cyaY, Iron-sulfur cluster assembly protein CyaY in Pseudomonas putida [Q88CF6]

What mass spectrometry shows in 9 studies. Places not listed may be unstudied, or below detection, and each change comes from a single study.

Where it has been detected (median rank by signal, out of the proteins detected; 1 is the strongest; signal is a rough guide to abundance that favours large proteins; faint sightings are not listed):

- cultured cells | #1000 of 2100 (9 studies, middle half 1000 to 1200)

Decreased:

- Pseudomonas putida KT2440 wild-type strain cultures; acetate vs glucose as carbon source: quantified only in WT glucose (n=3)
- Pseudomonas putida KT2440 cells; 50 uM PQQ vs DMSO, start-phase culture: 1.6x (n=4)